**pcaD 3-oxoadipate enol-lactonase 2 in Pseudomonas putida**

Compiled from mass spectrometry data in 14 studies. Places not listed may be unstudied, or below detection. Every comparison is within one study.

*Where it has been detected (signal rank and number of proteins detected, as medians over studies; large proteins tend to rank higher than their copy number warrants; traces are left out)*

cultured cells; no. 930 of 2000 (14 studies, middle half 860 to 1200)

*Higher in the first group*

24 h vs 8 h in deepwell plates, in Pseudomonas putida KT2440 engineered strain 2595: 1.5x (n=3)
48 h vs 8 h in deepwell plates, in Pseudomonas putida KT2440 engineered strain 2595: 1.7x (n=3)
CRISPRi PP_0368+PP_0437 vs control strain, in Pseudomonas putida KT2440 CRISPRi strains engineered for isoprenol production: 2x (n=3)
CRISPRi PP_0368+PP_0751+PP_0813 vs control strain, in Pseudomonas putida KT2440 CRISPRi strains engineered for isoprenol production: 1.9x (n=3)
0.2 mM NaF vs no NaF in crcB deletion, in Pseudomonas putida KT2440 cells in early exponential growth: 1.9x (n=3)
acetate vs glucose as sole carbon source, in rhamnolipid-producing Pseudomonas putida JAG1 (KT2440 derivative) cells grown in M9 mineral medium: 2x (n=5)

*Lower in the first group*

isoprenol vs no isoprenol, in Pseudomonas putida KT2440 strain HGL0500 cultured in M9 glucose medium: 1.7x (n=3)
1 g/L isoprenol vs glucose, in Pseudomonas putida KT2440 wild-type cells carrying plasmid pTE518: 2.1x (n=2)
2 g/L isoprenol vs glucose, in Pseudomonas putida KT2440 wild-type cells carrying plasmid pTE518: 3x (n=2)
CRISPRi PP_0751+PP_4191 vs control strain, in Pseudomonas putida KT2440 CRISPRi strains engineered for isoprenol production: 3.6x (n=3)
CRISPRi PP_0812+PP_0813+PP_1317 vs control strain, in Pseudomonas putida KT2440 CRISPRi strains engineered for isoprenol production: 2x (n=3)
gacA E197K and fabB L77P double mutant vs parental strain, both grown in 100 mM acetate, in genome-reduced Pseudomonas putida KT2440 SEM1.4 cells grown on acetate minimal medium: 6.4x (n=4)